## Protein composition of Pseudoalteromonas sp. 13-15 cells shortly after infection with siphophage PSA-HS2 (rows 1–478 of 1436)

Pseudoalteromonas sp. 13-15 was infected at a multiplicity of about five with PSA-HS2, a siphovirus that carries predicted lysogeny genes and is therefore thought to be temperate. After 15 minutes of adsorption the culture was diluted, which defines time zero. The latent period before lysis is about 60 minutes.

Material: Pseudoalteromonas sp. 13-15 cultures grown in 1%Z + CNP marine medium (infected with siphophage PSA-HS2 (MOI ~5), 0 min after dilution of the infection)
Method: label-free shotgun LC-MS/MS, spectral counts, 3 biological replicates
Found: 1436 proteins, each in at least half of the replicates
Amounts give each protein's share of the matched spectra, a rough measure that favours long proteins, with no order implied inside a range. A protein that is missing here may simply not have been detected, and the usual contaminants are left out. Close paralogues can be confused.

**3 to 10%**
Id	Description
ATS72_06200	TonB-dependent receptor

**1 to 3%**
Gene or accession	Protein name
ATS72_02605	hypothetical protein
ATS72_09435	pyruvate dehydrogenase (acetyl-transferring), homodimeric type
ATS72_10130	DNA-directed RNA polymerase subunit beta'
ATS72_10135	DNA-directed RNA polymerase subunit beta
ATS72_10830	TonB-dependent siderophore receptor
ATS72_18685	TonB-dependent receptor

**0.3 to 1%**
Id	Name
ATS72_00175	flagellin
ATS72_00945	translation initiation factor IF-2
ATS72_00965	polyribonucleotide nucleotidyltransferase
ATS72_02200	DUF3450 domain-containing protein
ATS72_02205	flagellar motor protein MotA
ATS72_02945	amidohydrolase
ATS72_02950	amidohydrolase
ATS72_03270	NAD-glutamate dehydrogenase
ATS72_04135	30S ribosomal protein S1
ATS72_04155	DNA gyrase subunit A
ATS72_04450	peptidase M13
ATS72_04495	TonB-dependent receptor
ATS72_05325	ribonuclease E
ATS72_05370	ligand-gated channel protein
ATS72_06625	endopeptidase La
ATS72_06640	trigger factor
ATS72_06800	ATP-dependent metalloprotease
ATS72_06950	TonB-dependent receptor
ATS72_07225	TonB-dependent receptor
ATS72_07235	dipeptidyl carboxypeptidase II
ATS72_08710	oxaloacetate decarboxylase subunit alpha
ATS72_09150	hypothetical protein
ATS72_09295	methyl-accepting chemotaxis protein
ATS72_09425	dihydrolipoyl dehydrogenase
ATS72_09430	pyruvate dehydrogenase complex dihydrolipoyllysine-residue acetyltransferase
ATS72_09760	protein-export membrane protein SecD
ATS72_10010	protease modulator HflC
ATS72_10015	protease modulator HflK
ATS72_10085	molecular chaperone GroEL
ATS72_10110	translation elongation factor Tu
ATS72_10410	aconitate hydratase B
ATS72_10415	hypothetical protein
ATS72_11075	oligopeptidase B
ATS72_11080	peptidase S8
ATS72_11255	alkaline phosphatase
ATS72_11260	alkaline phosphatase
ATS72_11395	ATP synthase subunit beta
ATS72_11405	ATP synthase subunit alpha
ATS72_11890	elongation factor G
ATS72_12100	peptidylprolyl isomerase
ATS72_12650	DNA-directed RNA polymerase subunit alpha
ATS72_13080	preprotein translocase subunit SecA
ATS72_13135	methyl-accepting chemotaxis protein
ATS72_13215	secretin
ATS72_13590	tyrosine-protein kinase
ATS72_14370	ligand-gated channel protein
ATS72_15280	TonB-dependent siderophore receptor
ATS72_16250	TonB-dependent receptor
ATS72_16305	energy transducer TonB
ATS72_16330	hypothetical protein
ATS72_16335	TonB-dependent receptor
ATS72_18085	ligand-gated channel protein
ATS72_18480	TonB-dependent receptor
ATS72_18745	molecular chaperone DnaK

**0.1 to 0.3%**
Gene or accession	Name
ATS72_00180	flagellin
ATS72_00185	flagellin
ATS72_00630	50S ribosomal protein L19
ATS72_00645	diguanylate phosphodiesterase
ATS72_00785	acetyl-CoA C-acyltransferase FadI
ATS72_00790	multifunctional fatty acid oxidation complex subunit alpha
ATS72_00895	ATP-dependent RNA helicase
ATS72_00940	transcription termination/antitermination protein NusA
ATS72_01235	ribose-phosphate pyrophosphokinase
ATS72_01470	peptidase M16
ATS72_01825	GGDEF domain-containing protein
ATS72_02000	glucose-6-phosphate dehydrogenase
ATS72_02150	amidohydrolase
ATS72_02225	hypothetical protein
ATS72_02275	nucleoid-associated protein, YbaB/EbfC family
ATS72_02295	molecular chaperone HtpG
ATS72_02455	carbamoyl phosphate synthase large subunit
ATS72_02490	acriflavin resistance protein
ATS72_02550	hypothetical protein
ATS72_02955	isocitrate dehydrogenase, NADP-dependent
ATS72_03000	alanine dehydrogenase
ATS72_03250	hypothetical protein
ATS72_03370	succinate dehydrogenase flavoprotein subunit
ATS72_03375	succinate dehydrogenase iron-sulfur subunit
ATS72_03380	2-oxoglutarate dehydrogenase E1 component
ATS72_03385	dihydrolipoamide succinyltransferase
ATS72_03390	succinate--CoA ligase subunit beta
ATS72_03475	peptidase M28
ATS72_03490	sodium ABC transporter permease
ATS72_03755	S9 family peptidase
ATS72_04240	signal peptide peptidase SppA
ATS72_04255	pyruvate kinase
ATS72_04290	50S ribosomal protein L20
ATS72_04300	translation initiation factor IF-3
ATS72_04475	phosphogluconate dehydratase
ATS72_04505	glucan 1,4-alpha-glucosidase
ATS72_04530	TonB-dependent receptor
ATS72_04550	DNA topoisomerase I
ATS72_04555	hypothetical protein
ATS72_05005	S9 family peptidase
ATS72_05465	cytochrome C oxidase Cbb3
ATS72_05550	TonB-dependent receptor
ATS72_05635	peptidoglycan-associated lipoprotein
ATS72_05900	acyl-CoA dehydrogenase
ATS72_06030	acyl-CoA dehydrogenase
ATS72_06350	TonB-dependent siderophore receptor
ATS72_06405	acetyl-CoA carboxylase carboxyltransferase subunit alpha
ATS72_06475	outer membrane protein assembly factor BamA
ATS72_06515	30S ribosomal protein S2
ATS72_06615	peptidylprolyl isomerase
ATS72_06755	ligand-gated channel
ATS72_06760	hypothetical protein
ATS72_06770	chemotaxis protein
ATS72_06910	chemotaxis protein
ATS72_07135	cellulose synthase
ATS72_07245	glycerophosphodiester phosphodiesterase
ATS72_07535	NADH:ubiquinone reductase (Na(+)-transporting) subunit F
ATS72_07550	NADH:ubiquinone reductase (Na(+)-transporting) subunit C
ATS72_07560	NADH:ubiquinone reductase (Na(+)-transporting) subunit A
ATS72_07675	hypothetical protein
ATS72_07695	bifunctional proline dehydrogenase/L-glutamate gamma-semialdehyde dehydrogenase
ATS72_07740	multidrug transporter AcrB
ATS72_07750	ligand-gated channel protein
ATS72_08035	phosphoribosylformylglycinamidine synthase
ATS72_08210	Zn-dependent hydrolase
ATS72_08530	50S ribosomal protein L9
ATS72_08630	hybrid sensor histidine kinase/response regulator
ATS72_08945	porin
ATS72_09000	ribosomal protein S6 modification protein
ATS72_09060	outer membrane channel protein TolC
ATS72_09390	malate dehydrogenase
ATS72_09615	RNA polymerase sigma factor RpoD
ATS72_09765	preprotein translocase subunit YajC
ATS72_09800	TIGR00153 family protein
ATS72_09810	phosphate ABC transporter ATP-binding protein
ATS72_09815	phosphate ABC transporter, permease protein PstA
ATS72_09820	phosphate ABC transporter permease
ATS72_10050	acetyl-CoA carboxylase biotin carboxylase subunit
ATS72_10095	hypothetical protein
ATS72_10120	30S ribosomal protein S7
ATS72_10140	50S ribosomal protein L7/L12
ATS72_10145	50S ribosomal protein L10
ATS72_10150	50S ribosomal protein L1
ATS72_10155	50S ribosomal protein L11
ATS72_10380	TonB-dependent receptor
ATS72_10500	glutamine synthetase
ATS72_10615	30S ribosomal protein S3
ATS72_10630	50S ribosomal protein L2
ATS72_10640	50S ribosomal protein L4
ATS72_10645	50S ribosomal protein L3
ATS72_10650	30S ribosomal protein S10
ATS72_10810	transcription termination factor Rho
ATS72_10855	methyl-accepting chemotaxis protein
ATS72_10885	uroporphyrinogen-III synthase
ATS72_11005	penicillin acylase family protein
ATS72_11095	acriflavin resistance protein
ATS72_11370	alkaline phosphatase
ATS72_11400	F0F1 ATP synthase subunit gamma
ATS72_11415	F0F1 ATP synthase subunit B
ATS72_11470	membrane protein insertase YidC
ATS72_11505	DNA gyrase subunit B
ATS72_11540	multifunctional fatty acid oxidation complex subunit alpha
ATS72_11680	hypothetical protein
ATS72_11700	phage shock protein A
ATS72_11905	DNA degradation protein EddB
ATS72_12290	chemotaxis protein
ATS72_12355	RNA-binding transcriptional accessory protein
ATS72_12400	methyl-accepting chemotaxis protein
ATS72_12470	hypothetical protein
ATS72_12515	hypothetical protein
ATS72_12570	membrane assembly protein AsmA
ATS72_12575	50S ribosomal protein L14
ATS72_12585	50S ribosomal protein L5
ATS72_12600	50S ribosomal protein L6
ATS72_12605	50S ribosomal protein L18
ATS72_12610	30S ribosomal protein S5
ATS72_12620	50S ribosomal protein L15
ATS72_12645	30S ribosomal protein S4
ATS72_12655	50S ribosomal protein L17
ATS72_12700	type II secretion system protein GspD
ATS72_12810	RNA-binding protein
ATS72_13030	cytochrome c4
ATS72_13065	peptidase M13
ATS72_13200	pilus assembly protein PilN
ATS72_13315	sulfatase modifying factor 1
ATS72_13470	mechanosensitive ion channel protein
ATS72_13480	polysaccharide biosynthesis protein
ATS72_13580	polysaccharide biosynthesis protein
ATS72_13600	acetylneuraminic acid synthetase
ATS72_13800	TonB-dependent receptor
ATS72_14085	cytochrome c1
ATS72_14400	hypothetical protein
ATS72_14730	cation acetate symporter
ATS72_15035	peptidase M16
ATS72_15275	DNA recombination/repair protein RecA
ATS72_15285	porin
ATS72_15310	hypothetical protein
ATS72_15585	acyl-CoA dehydrogenase
ATS72_15865	glycogen phosphorylase
ATS72_15895	MFS transporter
ATS72_15900	efflux transporter periplasmic adaptor subunit
ATS72_16285	chemotaxis protein
ATS72_16300	DUF3450 domain-containing protein
ATS72_16810	aminopeptidase
ATS72_16835	isocitrate lyase
ATS72_17110	ferrochelatase
ATS72_17190	TonB-dependent receptor
ATS72_17415	hypothetical protein
ATS72_17655	methyl-accepting chemotaxis protein
ATS72_17885	TonB-dependent receptor
ATS72_18000	S9 family peptidase
ATS72_18180	paraslipin
ATS72_18195	GGDEF domain-containing protein
ATS72_18205	chemotaxis protein
ATS72_18600	MexE family multidrug efflux RND transporter periplasmic adaptor subunit
ATS72_18605	multidrug efflux RND transporter permease subunit
ATS72_18720	peptidase M16
ATS72_18750	molecular chaperone DnaJ

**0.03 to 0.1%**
Gene or accession	Protein name
ATS72_00110	chemotaxis protein CheW
ATS72_00135	flagellar hook protein FlgE
ATS72_00300	flagellar M-ring protein FliF
ATS72_00330	flagellar basal body-associated protein FliL
ATS72_00400	chemotaxis protein CheA
ATS72_00450	GNAT family N-acetyltransferase
ATS72_00530	pilus assembly protein PilW
ATS72_00540	pilin biogenesis protein
ATS72_00565	outer membrane protein assembly factor BamD
ATS72_00580	ATP-dependent chaperone ClpB
ATS72_00610	signal recognition particle protein
ATS72_00615	30S ribosomal protein S16
ATS72_00725	beta-ketoacyl-[acyl-carrier-protein] synthase I
ATS72_00755	protein BatD
ATS72_00915	heat-shock protein
ATS72_00960	30S ribosomal protein S15
ATS72_01230	50S ribosomal protein L25/general stress protein Ctc
ATS72_01365	cell division protein ZipA
ATS72_01785	cytochrome-c peroxidase
ATS72_01925	outer membrane assembly protein BamC
ATS72_02005	6-phosphogluconolactonase
ATS72_02105	hypothetical protein
ATS72_02210	biopolymer transporter ExbB
ATS72_02215	biopolymer transporter ExbD
ATS72_02220	energy transducer TonB
ATS72_02300	adenylate kinase
ATS72_02425	peptidase
ATS72_02450	carbamoyl phosphate synthase small subunit
ATS72_02530	GGDEF domain-containing protein
ATS72_02560	chain-length determining protein
ATS72_02595	Fe/S-dependent 2-methylisocitrate dehydratase AcnD
ATS72_02970	ATP-dependent Clp protease ATP-binding subunit ClpA
ATS72_03095	multidrug ABC transporter ATP-binding protein
ATS72_03145	adenylosuccinate lyase
ATS72_03230	tail-specific protease
ATS72_03255	outer membrane lipoprotein-sorting protein
ATS72_03265	RND transporter
ATS72_03275	dihydroorotate dehydrogenase (quinone)
ATS72_03300	GlyGly-CTERM sorting domain-containing protein
ATS72_03315	lipid A export permease/ATP-binding protein MsbA
ATS72_03355	citrate (Si)-synthase
ATS72_03365	succinate dehydrogenase, hydrophobic membrane anchor protein
ATS72_03395	succinate--CoA ligase subunit alpha
ATS72_03400	hypothetical protein
ATS72_03440	phosphoglucomutase, alpha-D-glucose phosphate-specific
ATS72_03450	3-methyl-2-oxobutanoate dehydrogenase
ATS72_03460	dihydrolipoamide acetyltransferase
ATS72_03485	ABC transporter
ATS72_03535	asparagine--tRNA ligase
ATS72_03735	ABC-F family ATPase
ATS72_03930	leucyl aminopeptidase
ATS72_04170	ribonucleoside-diphosphate reductase subunit alpha
ATS72_04200	ligand-gated channel protein
ATS72_04270	sodium-independent anion transporter
ATS72_04305	threonine--tRNA ligase
ATS72_04310	hypothetical protein
ATS72_04465	type I glyceraldehyde-3-phosphate dehydrogenase
ATS72_04480	transcriptional regulator
ATS72_04565	protease SohB
ATS72_04570	lipase
ATS72_04665	hypothetical protein
ATS72_04670	penicillin-binding protein activator LpoB
ATS72_04965	beta-glucosidase
ATS72_05095	TonB-dependent receptor
ATS72_05220	hypothetical protein
ATS72_05340	sulfatase
ATS72_05455	cytochrome c oxidase, cbb3-type subunit II
ATS72_05570	hybrid sensor histidine kinase/response regulator
ATS72_05655	Tol-Pal system subunit TolQ
ATS72_05675	ABC transporter permease
ATS72_05740	hypothetical protein
ATS72_05755	sodium:alanine symporter
ATS72_05765	aldehyde dehydrogenase
ATS72_05775	integration host factor subunit alpha
ATS72_05780	phenylalanine--tRNA ligase subunit beta
ATS72_05980	aspartate--tRNA ligase
ATS72_06365	hybrid sensor histidine kinase/response regulator
ATS72_06420	lipid-A-disaccharide synthase
ATS72_06500	ribosome-recycling factor
ATS72_06510	translation elongation factor Ts
ATS72_06525	protein-P-II uridylyltransferase
ATS72_06620	DNA-binding protein HU
ATS72_06630	ATP-dependent Clp protease ATP-binding subunit ClpX
ATS72_06710	amidophosphoribosyltransferase
ATS72_06730	acetyl-CoA carboxylase subunit beta
ATS72_06740	hypothetical protein
ATS72_06905	ketol-acid reductoisomerase
ATS72_06955	peroxidase
ATS72_07040	c-type cytochrome biogenesis protein CcmI
ATS72_07140	endo-1,4-D-glucanase
ATS72_07350	hypothetical protein
ATS72_07400	hypothetical protein
ATS72_07500	energy-dependent translational throttle protein EttA
ATS72_07635	chemotaxis protein
ATS72_07660	carboxypeptidase
ATS72_07685	magnesium transporter
ATS72_08100	flagellar motor protein PomA
ATS72_08145	6,7-dimethyl-8-ribityllumazine synthase
ATS72_08170	serine hydroxymethyltransferase
ATS72_08185	bifunctional aspartate kinase/homoserine dehydrogenase I
ATS72_08195	ATP-binding protein
ATS72_08230	chemotaxis protein
ATS72_08235	peptidase M17
ATS72_08275	histidine kinase
ATS72_08440	leucyl aminopeptidase
ATS72_08535	30S ribosomal protein S18
ATS72_08545	30S ribosomal protein S6
ATS72_08660	DNA-binding response regulator
ATS72_08845	lysine--tRNA ligase
ATS72_08995	deacylase
ATS72_09010	zinc transporter ZntB
ATS72_09025	DNA topoisomerase IV subunit A
ATS72_09170	hypothetical protein
ATS72_09230	
ATS72_09335	50S ribosomal protein L28
ATS72_09375	50S ribosomal protein L27
ATS72_09380	50S ribosomal protein L21
ATS72_09460	prepilin-type N-terminal cleavage/methylation domain-containing protein
ATS72_09530	preprotein translocase subunit SecB
ATS72_09540	rhodanese-like domain-containing protein
ATS72_09545	2,3-bisphosphoglycerate-independent phosphoglycerate mutase
ATS72_09590	signal recognition particle-docking protein FtsY
ATS72_09600	30S ribosomal protein S21
ATS72_09635	bifunctional phosphoribosylaminoimidazolecarboxamide formyltransferase/IMP cyclohydrolase
ATS72_09755	protein-export membrane protein SecF
ATS72_09805	phosphate transport system regulator PhoU
ATS72_09830	RNA degradosome polyphosphate kinase
ATS72_09975	hybrid sensor histidine kinase/response regulator
ATS72_09995	sodium:proton exchanger
ATS72_10020	
ATS72_10080	co-chaperone GroES
ATS72_10115	elongation factor G
ATS72_10125	30S ribosomal protein S12
ATS72_10160	transcription termination/antitermination protein NusG
ATS72_10175	hypothetical protein
ATS72_10195	sulfate adenylyltransferase
ATS72_10475	DNA repair protein
ATS72_10495	GTP-binding protein TypA
ATS72_10575	sulfite reductase
ATS72_10600	30S ribosomal protein S17
ATS72_10605	50S ribosomal protein L29
ATS72_10610	50S ribosomal protein L16
ATS72_10620	50S ribosomal protein L22
ATS72_10625	30S ribosomal protein S19
ATS72_10635	50S ribosomal protein L23
ATS72_10675	potassium channel protein
ATS72_10805	thiol reductase thioredoxin
ATS72_10815	hybrid sensor histidine kinase/response regulator
ATS72_10860	3-octaprenyl-4-hydroxybenzoate decarboxylase
ATS72_10880	heme biosynthesis protein
ATS72_11015	two-component system sensor histidine kinase/response regulator
ATS72_11100	efflux transporter periplasmic adaptor subunit
ATS72_11105	hypothetical protein
ATS72_11130	cellulose-binding protein
ATS72_11165	hypothetical protein
ATS72_11185	Nikel transport family protein NikM
ATS72_11190	ligand-gated channel
ATS72_11385	UDP-N-acetylglucosamine diphosphorylase/glucosamine-1-phosphate N-acetyltransferase
ATS72_11390	F0F1 ATP synthase subunit epsilon
ATS72_11605	peptidoglycan-binding protein
ATS72_11725	hypothetical protein
ATS72_11730	class II fumarate hydratase
ATS72_11910	porphobilinogen synthase
ATS72_11945	ubiquinone biosynthesis regulatory protein kinase UbiB
ATS72_11955	bifunctional demethylmenaquinone methyltransferase/2-methoxy-6-polyprenyl-1,4-benzoquinol methylase
ATS72_11995	helix-turn-helix transcriptional regulator
ATS72_12190	peptidase
ATS72_12330	peptidase M14
ATS72_12460	TonB-dependent receptor
ATS72_12465	pullulanase
ATS72_12510	multidrug ABC transporter ATP-binding protein
ATS72_12580	50S ribosomal protein L24
ATS72_12590	30S ribosomal protein S14
ATS72_12595	30S ribosomal protein S8
ATS72_12625	preprotein translocase subunit SecY
ATS72_12635	30S ribosomal protein S13
ATS72_12640	30S ribosomal protein S11
ATS72_12695	type II secretion system protein GspC
ATS72_12705	type II secretion system protein GspE
ATS72_12710	type II secretion system protein GspF
ATS72_12715	type II secretion system protein GspG
ATS72_12740	type II secretion system protein GspL
ATS72_13010	DNA polymerase I
ATS72_13145	ATP-dependent protease ATP-binding subunit HslU
ATS72_13170	malate dehydrogenase
ATS72_13190	penicillin-sensitive transpeptidase
ATS72_13195	pilus assembly protein PilM
ATS72_13285	excinuclease ABC subunit A
ATS72_13320	rod shape-determining protein
ATS72_13395	cysteine desulfurase
ATS72_13475	hypothetical protein
ATS72_13565	nucleoside-diphosphate sugar epimerase
ATS72_13630	mannose-1-phosphate guanylyltransferase/mannose-6-phosphate isomerase
ATS72_13640	undecaprenyl-phosphate glucose phosphotransferase
ATS72_13700	GGDEF domain-containing protein
ATS72_13845	phosphatidylserine decarboxylase
ATS72_13920	hypothetical protein
ATS72_14020	outer membrane lipid asymmetry maintenance protein MlaD
ATS72_14050	serine endoprotease DegQ
ATS72_14065	50S ribosomal protein L13
ATS72_14070	30S ribosomal protein S9
ATS72_14075	ubiquinol-cytochrome c reductase iron-sulfur subunit
ATS72_14080	cytochrome b
ATS72_14240	cell division protein FtsA
ATS72_14530	hypothetical protein
ATS72_14540	hypothetical protein
ATS72_14605	chemotaxis protein
ATS72_14780	phosphate regulon sensor histidine kinase PhoR
ATS72_14785	phosphate-binding protein
ATS72_14830	aminopeptidase PepB
ATS72_14850	hypothetical protein
ATS72_15000	glutamate--tRNA ligase
ATS72_15070	IMP dehydrogenase
ATS72_15140	hypothetical protein
ATS72_15145	D-3-phosphoglycerate dehydrogenase
ATS72_15160	hypothetical protein
ATS72_15170	transketolase
ATS72_15460	elongation factor 4
ATS72_15465	signal peptidase I
ATS72_15490	two-component sensor histidine kinase BarA
ATS72_15510	CTP synthetase
ATS72_15515	phosphopyruvate hydratase
ATS72_15570	multidrug efflux RND transporter permease subunit
ATS72_15755	hydrolase
ATS72_15760	GGDEF-domain containing protein
ATS72_15780	choline dehydrogenase
ATS72_15870	glucose-1-phosphate adenylyltransferase
ATS72_16040	DNA-binding protein HU
ATS72_16060	isocitrate dehydrogenase
ATS72_16210	long-chain fatty acid--CoA ligase
ATS72_16310	biopolymer transporter ExbB
ATS72_16315	biopolymer transporter ExbD
ATS72_16320	protein TonB
ATS72_16325	hypothetical protein
ATS72_16475	FAD-binding oxidoreductase
ATS72_16485	phosphoenolpyruvate synthase
ATS72_16515	transcriptional regulator
ATS72_16565	S9 family peptidase
ATS72_16745	hypothetical protein
ATS72_16830	malate synthase G
ATS72_16840	peptidase S9 family protein
ATS72_16950	hypothetical protein
ATS72_16995	hypothetical protein
ATS72_17020	hypothetical protein
ATS72_17235	FAD-dependent oxidoreductase
ATS72_17245	hypothetical protein
ATS72_17405	ribosome biogenesis GTPase Der
ATS72_17410	outer membrane protein assembly factor BamB
ATS72_17445	nucleoside-diphosphate kinase
ATS72_17455	hypothetical protein
ATS72_17710	cyclic diguanylate phosphodiesterase
ATS72_17905	hypothetical protein
ATS72_17930	TonB-dependent receptor
ATS72_17970	pyridine nucleotide-disulfide oxidoreductase
ATS72_18570	phosphoenolpyruvate carboxylase
ATS72_18610	multidrug transporter
ATS72_18705	bifunctional UDP-sugar hydrolase/5'-nucleotidase
ATS72_18730	mammalian cell entry protein
HS2_6frm_24854:25342_rev	

TonB-dependent receptors, RNA polymerase subunits and secretion machinery such as a secretin are prominent. Spectral counts favour long proteins, which inflates the rank of large membrane and enzyme proteins relative to small ribosomal proteins.